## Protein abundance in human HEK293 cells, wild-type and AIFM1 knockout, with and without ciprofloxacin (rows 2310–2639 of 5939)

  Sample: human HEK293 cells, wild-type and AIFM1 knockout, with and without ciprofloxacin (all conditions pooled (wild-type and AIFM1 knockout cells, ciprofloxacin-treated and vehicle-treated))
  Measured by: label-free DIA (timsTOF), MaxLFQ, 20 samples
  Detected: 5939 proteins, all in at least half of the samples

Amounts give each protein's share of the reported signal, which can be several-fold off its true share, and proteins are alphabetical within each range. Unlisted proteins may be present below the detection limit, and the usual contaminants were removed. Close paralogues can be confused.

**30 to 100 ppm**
gene,protein_name
ABCB6,ATP-binding cassette sub-family B member 6
ACADVL,"Very long-chain specific acyl-CoA dehydrogenase, mitochondrial"
ACBD6,Acyl-CoA-binding domain-containing protein 6
ACOX1,Peroxisomal acyl-coenzyme A oxidase 1
ACTR10,Actin-related protein 10
ADAM15,Disintegrin and metalloproteinase domain-containing protein 15
ADD2,Beta-adducin
ADRM1,Proteasomal ubiquitin receptor ADRM1
ADSL,Adenylosuccinate lyase
AK2,"Adenylate kinase 2, mitochondrial"
ALKBH4,Alpha-ketoglutarate-dependent dioxygenase alkB homolog 4
AMFR,E3 ubiquitin-protein ligase AMFR
ANAPC7,Anaphase-promoting complex subunit 7
AP1S2,AP-1 complex subunit sigma-2
APIP,Methylthioribulose-1-phosphate dehydratase
APPL1,DCC-interacting protein 13-alpha
ARHGAP5,Rho GTPase-activating protein 5
ARHGEF1,Rho guanine nucleotide exchange factor 1
ARHGEF12,Rho guanine nucleotide exchange factor 12
ARL2,ADP-ribosylation factor-like protein 2
ARPC3,Actin-related protein 2/3 complex subunit 3
ASS1,Argininosuccinate synthase
ATP13A1,Endoplasmic reticulum transmembrane helix translocase
BCS1L,Mitochondrial chaperone BCS1
BRAP,BRCA1-associated protein
CASK,Peripheral plasma membrane protein CASK
CASP7,Caspase-7
CBX3,Chromobox protein homolog 3
CCDC93,Coiled-coil domain-containing protein 93
CDC20,Cell division cycle protein 20 homolog
CDC42BPA,Serine/threonine-protein kinase MRCK alpha
CDK4,Cyclin-dependent kinase 4
CDK5,Cyclin-dependent kinase 5
CHAF1B,Chromatin assembly factor 1 subunit B
CHEK1,Serine/threonine-protein kinase Chk1
CHID1,Chitinase domain-containing protein 1
CHM,Rab proteins geranylgeranyltransferase component A 1
CHMP2B,Charged multivesicular body protein 2b
CIT,Citron Rho-interacting kinase
CLCN3,H(+)/Cl(-) exchange transporter 3
CLGN,Calmegin
CLPTM1,Putative lipid scramblase CLPTM1
CLPTM1L,Lipid scramblase CLPTM1L
CNP,"2',3'-cyclic-nucleotide 3'-phosphodiesterase"
COG4,Conserved oligomeric Golgi complex subunit 4
CREBBP,CREB-binding protein
CTU1,Cytoplasmic tRNA 2-thiolation protein 1
CTU2,Cytoplasmic tRNA 2-thiolation protein 2
CUL2,Cullin-2
CWF19L2,CWF19-like protein 2
DAGLB,Diacylglycerol lipase-beta
DCAF11,DDB1- and CUL4-associated factor 11
DCK,Deoxycytidine kinase
DCP1A,mRNA-decapping enzyme 1A
DCTN2,Dynactin subunit 2
DDX27,Probable ATP-dependent RNA helicase DDX27
DDX47,Probable ATP-dependent RNA helicase DDX47
DHRS7B,Dehydrogenase/reductase SDR family member 7B
DHX29,ATP-dependent RNA helicase DHX29
DHX34,Probable ATP-dependent RNA helicase DHX34
DKC1,H/ACA ribonucleoprotein complex subunit DKC1
DLGAP5,Disks large-associated protein 5
DNAJC7,DnaJ homolog subfamily C member 7
DNM3,Dynamin-3
DNPEP,Aspartyl aminopeptidase
DST,Dystonin
DYNC2H1,Cytoplasmic dynein 2 heavy chain 1
ECI2,Enoyl-CoA delta isomerase 2
EEFSEC,Selenocysteine-specific elongation factor
EIF2A,Eukaryotic translation initiation factor 2A
ELMOD2,ELMO domain-containing protein 2
ENDOD1,Endonuclease domain-containing 1 protein
ERGIC3,Endoplasmic reticulum-Golgi intermediate compartment protein 3
ERLEC1,Endoplasmic reticulum lectin 1
ERMP1,Endoplasmic reticulum metallopeptidase 1
EXOC6,Exocyst complex component 6
EXOSC10,Exosome complex component 10
FAM169A,Soluble lamin-associated protein of 75 kDa
FAM91A1,Protein FAM91A1
FBRS,Probable fibrosin-1
FBXL19,F-box/LRR-repeat protein 19
FDPS,Farnesyl pyrophosphate synthase
FEN1,Flap endonuclease 1
FKBP5,Peptidyl-prolyl cis-trans isomerase FKBP5
FNDC3A,Fibronectin type-III domain-containing protein 3A
FOCAD,Focadhesin
FOXRED2,FAD-dependent oxidoreductase domain-containing protein 2
GBA1,Lysosomal acid glucosylceramidase
GGCX,Vitamin K-dependent gamma-carboxylase
GGH,Gamma-glutamyl hydrolase
GLT8D1,Glycosyltransferase 8 domain-containing protein 1
GPATCH8,G patch domain-containing protein 8
GPX4,Phospholipid hydroperoxide glutathione peroxidase GPX4
GSK3B,Glycogen synthase kinase-3 beta
GTF2F2,General transcription factor IIF subunit 2
GTPBP4,GTP-binding protein 4
GTSE1,G2 and S phase-expressed protein 1
HAGH,"Hydroxyacylglutathione hydrolase, mitochondrial"
HELB,DNA helicase B
HIBADH,"3-hydroxyisobutyrate dehydrogenase, mitochondrial"
HLCS,Biotin--protein ligase
HM13,Signal peptide peptidase
HPF1,Histone PARylation factor 1
HPS6,BLOC-2 complex member HPS6
HSPA13,Heat shock 70 kDa protein 13
HSPA2,Heat shock-related 70 kDa protein 2
HUS1,Checkpoint protein HUS1
IDH3B,"Isocitrate dehydrogenase [NAD] subunit beta, mitochondrial"
IDH3G,"Isocitrate dehydrogenase [NAD] subunit gamma, mitochondrial"
IGF2R,Cation-independent mannose-6-phosphate receptor
ITPK1,Inositol-tetrakisphosphate 1-kinase
KATNB1,Katanin p80 WD40 repeat-containing subunit B1
KCMF1,E3 ubiquitin-protein ligase KCMF1
KIDINS220,Kinase D-interacting substrate of 220 kDa
KIF13B,Kinesin-like protein KIF13B
KIF14,Kinesin-like protein KIF14
KIF15,Kinesin-like protein KIF15
KIF21A,Kinesin-like protein KIF21A
KIF3A,Kinesin-like protein KIF3A
KPNA4,Importin subunit alpha-3
KRI1,Protein KRI1 homolog
LAMC1,Laminin subunit gamma-1
LANCL1,Glutathione S-transferase LANCL1
LATS1,Serine/threonine-protein kinase LATS1
LGALS1,Galectin-1
LIMD1,LIM domain-containing protein 1
LNPK,Endoplasmic reticulum junction formation protein lunapark
LPCAT3,Lysophospholipid acyltransferase 5
LRPAP1,Alpha-2-macroglobulin receptor-associated protein
LRRFIP1,Leucine-rich repeat flightless-interacting protein 1
LSM14B,Protein LSM14 homolog B
LYPLAL1,Lysophospholipase-like protein 1
MACF1,"Microtubule-actin cross-linking factor 1, isoforms 1/2/3/4/5"
MAPK14,Mitogen-activated protein kinase 14
MARCHF5,E3 ubiquitin-protein ligase MARCHF5
MARCKS,Myristoylated alanine-rich C-kinase substrate
MAT2B,Methionine adenosyltransferase 2 subunit beta
MBLAC2,Acyl-coenzyme A thioesterase MBLAC2
MED20,Mediator of RNA polymerase II transcription subunit 20
MEMO1,Protein MEMO1
METTL2B,tRNA N(3)-cytidine methyltransferase METTL2B
MFAP1,Microfibrillar-associated protein 1
MGST3,"Glutathione S-transferase 3, mitochondrial"
MID1,E3 ubiquitin-protein ligase Midline-1
MKRN2,E3 ubiquitin-protein ligase makorin-2
MORC3,MORC family CW-type zinc finger protein 3
MPDU1,Mannose-P-dolichol utilization defect 1 protein
MPP1,55 kDa erythrocyte membrane protein
MPST,3-mercaptopyruvate sulfurtransferase
MRPL2,Large ribosomal subunit protein uL2m
MRPL45,Large ribosomal subunit protein mL45
MRPL54,Large ribosomal subunit protein mL54
MRPS14,Small ribosomal subunit protein uS14m
MRPS21,Small ribosomal subunit protein bS21m
MRTFA,Myocardin-related transcription factor A
MRTO4,mRNA turnover protein 4 homolog
MTA1,Metastasis-associated protein MTA1
MTMR14,"Phosphatidylinositol-3,5-bisphosphate 3-phosphatase MTMR14"
MTMR6,"Phosphatidylinositol-3,5-bisphosphate 3-phosphatase MTMR6"
NAA35,"N-alpha-acetyltransferase 35, NatC auxiliary subunit"
NBN,Nibrin
NCAM1,Neural cell adhesion molecule 1
NCDN,Neurochondrin
NCK2,Cytoplasmic protein NCK2
NDUFB10,NADH dehydrogenase [ubiquinone] 1 beta subcomplex subunit 10
NEDD4,E3 ubiquitin-protein ligase NEDD4
NELFA,Negative elongation factor A
NFIC,Nuclear factor 1 C-type
NFKB1,Nuclear factor NF-kappa-B p105 subunit
NFKB2,Nuclear factor NF-kappa-B p100 subunit
NIPSNAP2,Protein NipSnap homolog 2
NKAP,NF-kappa-B-activating protein
NME7,Nucleoside diphosphate kinase homolog 7
NOL9,Polynucleotide 5'-hydroxyl-kinase NOL9
NOTCH2,Neurogenic locus notch homolog protein 2
NR2F2,COUP transcription factor 2
NSMCE4A,Non-structural maintenance of chromosomes element 4 homolog A
NT5C2,Cytosolic purine 5'-nucleotidase
NT5DC1,5'-nucleotidase domain-containing protein 1
NUFIP2,FMR1-interacting protein NUFIP2
NUMA1,Nuclear mitotic apparatus protein 1
NUP98,Nuclear pore complex protein Nup98-Nup96
OCLN,Occludin
OSTF1,Osteoclast-stimulating factor 1
OTULIN,Ubiquitin thioesterase otulin
P4HA2,Prolyl 4-hydroxylase subunit alpha-2
PALLD,Palladin
PAN2,PAN2-PAN3 deadenylation complex catalytic subunit PAN2
PARG,Poly(ADP-ribose) glycohydrolase
PARN,Poly(A)-specific ribonuclease PARN
PCCB,"Propionyl-CoA carboxylase beta chain, mitochondrial"
PDHX,"Pyruvate dehydrogenase protein X component, mitochondrial"
PDK3,"[Pyruvate dehydrogenase (acetyl-transferring)] kinase isozyme 3, mitochondrial"
PDLIM7,PDZ and LIM domain protein 7
PEX1,Peroxisomal ATPase PEX1
PFDN6,Prefoldin subunit 6
PHKA1,"Phosphorylase b kinase regulatory subunit alpha, skeletal muscle isoform"
PHKG2,"Phosphorylase b kinase gamma catalytic chain, liver/testis isoform"
PIK3C3,Phosphatidylinositol 3-kinase catalytic subunit type 3
PIKFYVE,1-phosphatidylinositol 3-phosphate 5-kinase
PNO1,RNA-binding protein PNO1
POGK,Pogo transposable element with KRAB domain
POGLUT3,Protein O-glucosyltransferase 3
POLD2,DNA polymerase delta subunit 2
POLD3,DNA polymerase delta subunit 3
POLR1B,DNA-directed RNA polymerase I subunit RPA2
PPFIA3,Liprin-alpha-3
PPIE,Peptidyl-prolyl cis-trans isomerase E
PPIP5K2,Inositol hexakisphosphate and diphosphoinositol-pentakisphosphate kinase 2
PPP2R1A,Serine/threonine-protein phosphatase 2A 65 kDa regulatory subunit A alpha isoform
PPP2R2D,Serine/threonine-protein phosphatase 2A 55 kDa regulatory subunit B delta isoform
PRIM1,DNA primase small subunit
PRKAB1,5'-AMP-activated protein kinase subunit beta-1
PRKCD,Protein kinase C delta type
PRKD2,Serine/threonine-protein kinase D2
PSMD13,26S proteasome non-ATPase regulatory subunit 13
PSMD8,26S proteasome non-ATPase regulatory subunit 8
PTDSS1,Phosphatidylserine synthase 1
PTER,N-acetyltaurine hydrolase
PTPRF,Receptor-type tyrosine-protein phosphatase F
PUS7,Pseudouridylate synthase 7 homolog
PYCR3,Pyrroline-5-carboxylate reductase 3
QTRT2,Queuine tRNA-ribosyltransferase accessory subunit 2
RAB11FIP1,Rab11 family-interacting protein 1
RAB23,Ras-related protein Rab-23
RAB29,Ras-related protein Rab-7L1
RAB39A,Ras-related protein Rab-39A
RAB3A,Ras-related protein Rab-3A
RAD18,E3 ubiquitin-protein ligase RAD18
RAD54L2,Helicase ARIP4
RAF1,RAF proto-oncogene serine/threonine-protein kinase
RCC1L,RCC1-like G exchanging factor-like protein
RCOR1,REST corepressor 1
RDH11,Retinol dehydrogenase 11
RELCH,RAB11-binding protein RELCH
RHBDD2,Rhomboid domain-containing protein 2
RHOB,Rho-related GTP-binding protein RhoB
RHOG,Rho-related GTP-binding protein RhoG
RIOK1,Serine/threonine-protein kinase RIO1
RNF181,E3 ubiquitin-protein ligase RNF181
RPP30,Ribonuclease P protein subunit p30
RPS19,Small ribosomal subunit protein eS19
RRAGC,Ras-related GTP-binding protein C
RRM2B,Ribonucleoside-diphosphate reductase subunit M2 B
RRP12,RRP12-like protein
RRP1B,Ribosomal RNA processing protein 1 homolog B
RSRC1,Serine/Arginine-related protein 53
RUSF1,RUS family member 1
SAP18,Histone deacetylase complex subunit SAP18
SCAMP2,Secretory carrier-associated membrane protein 2
SCFD1,Sec1 family domain-containing protein 1
SCO1,"Protein SCO1 homolog, mitochondrial"
SCRN3,Secernin-3
SEPTIN10,Septin-10
SEPTIN6,Septin-6
SH3PXD2B,SH3 and PX domain-containing protein 2B
SHPK,Sedoheptulokinase
SHPRH,E3 ubiquitin-protein ligase SHPRH
SLC12A2,Solute carrier family 12 member 2
SLC25A19,Mitochondrial thiamine pyrophosphate carrier
SLC25A33,Solute carrier family 25 member 33
SLC29A1,Equilibrative nucleoside transporter 1
SMARCAD1,SWI/SNF-related matrix-associated actin-dependent regulator of chromatin subfamily A containing DEAD/H box 1
SMC5,Structural maintenance of chromosomes protein 5
SMNDC1,Survival of motor neuron-related-splicing factor 30
SNRPB/SNRPN,Small nuclear ribonucleoprotein-associated proteins B and B'
SNX12,Sorting nexin-12
SNX18,Sorting nexin-18
SPC25,Kinetochore protein Spc25
SPRYD7,SPRY domain-containing protein 7
SRPK1,SRSF protein kinase 1
SRSF10,Serine/arginine-rich splicing factor 10
STAG2,Cohesin subunit SA-2
STAU1,Double-stranded RNA-binding protein Staufen homolog 1
STIM1,Stromal interaction molecule 1
STXBP1,Syntaxin-binding protein 1
SUPV3L1,"ATP-dependent RNA helicase SUPV3L1, mitochondrial"
TANC1,Protein TANC1
TAX1BP3,Tax1-binding protein 3
TBC1D23,TBC1 domain family member 23
TBC1D5,TBC1 domain family member 5
TBRG4,FAST kinase domain-containing protein 4
TDP2,Tyrosyl-DNA phosphodiesterase 2
TERF2IP,Telomeric repeat-binding factor 2-interacting protein 1
TIGAR,"Fructose-2,6-bisphosphatase TIGAR"
TKFC,Triokinase/FMN cyclase
TMED7,Transmembrane emp24 domain-containing protein 7
TMEM167A,Protein kish-A
TMEM177,Transmembrane protein 177
TMEM201,Transmembrane protein 201
TMEM230,Transmembrane protein 230
TMUB1,Transmembrane and ubiquitin-like domain-containing protein 1
TMX3,Protein disulfide-isomerase TMX3
TOLLIP,Toll-interacting protein
TOX4,TOX high mobility group box family member 4
TRAF2,TNF receptor-associated factor 2
TRAPPC4,Trafficking protein particle complex subunit 4
TRMT11,tRNA (guanine(10)-N(2))-methyltransferase TRMT11
TRMT1L,tRNA (guanine(27)-N(2))-dimethyltransferase
TRNAU1AP,tRNA selenocysteine 1-associated protein 1
TSNAX,Translin-associated protein X
TSPAN3,Tetraspanin-3
TTK,Dual specificity protein kinase TTK
TUBB3,Tubulin beta-3 chain
TUBGCP4,Gamma-tubulin complex component 4
UBE2G1,Ubiquitin-conjugating enzyme E2 G1
UBE2G2,Ubiquitin-conjugating enzyme E2 G2
UBE3A,Ubiquitin-protein ligase E3A
UBE4A,Ubiquitin conjugation factor E4 A
UBE4B,Ubiquitin conjugation factor E4 B
UBQLN2,Ubiquilin-2
UBR2,E3 ubiquitin-protein ligase UBR2
URGCP,Up-regulator of cell proliferation
USP19,Ubiquitin carboxyl-terminal hydrolase 19
USP28,Ubiquitin carboxyl-terminal hydrolase 28
USP48,Ubiquitin carboxyl-terminal hydrolase 48
UTRN,Utrophin
VCL,Vinculin
VPS13A,Intermembrane lipid transfer protein VPS13A
VPS26C,Vacuolar protein sorting-associated protein 26C
WASL,Actin nucleation-promoting factor WASL
WDR17,WD repeat-containing protein 17
WDR5,WD repeat-containing protein 5
WDR91,WD repeat-containing protein 91
ZC3H7B,Zinc finger CCCH domain-containing protein 7B
ZNF318,Zinc finger protein 318
ZNF579,Zinc finger protein 579
ZNF768,Zinc finger protein 768
ZNG1B/ZNG1A,Zinc-regulated GTPase metalloprotein activator 1B
ZNHIT6,Box C/D snoRNA protein 1